Truncated non-functional calcium-binding mitochondrial carrier SAL1-1 (SAL1), Saccharomyces cerevisiae

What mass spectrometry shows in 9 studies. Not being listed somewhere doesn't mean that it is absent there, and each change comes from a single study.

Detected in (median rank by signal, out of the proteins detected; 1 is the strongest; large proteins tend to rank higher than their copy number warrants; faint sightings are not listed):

cultured cells — rank 2300 of 3800 (6 studies, 1400 to 3200)

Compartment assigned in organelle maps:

mitochondrion — yeast cells

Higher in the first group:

desiccated and rehydrated soluble fraction vs total lysate — clarified lysate of Saccharomyces cerevisiae BY4742 cells from log-phase culture — 4.3× (n=3)

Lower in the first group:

8 mM DTT (2 h) vs untreated — whole-cell homogenate of Saccharomyces cerevisiae (strain SSY122) cells grown in SCD medium — quantified only in untreated (n=3)

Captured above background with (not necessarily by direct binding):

intermembrane space APEX vs no APEX, wild type — streptavidin pull-downs of biotinylated proteins from isolated mitochondria of Saccharomyces cerevisiae — quantified only in WT IMS-APEX (n=4)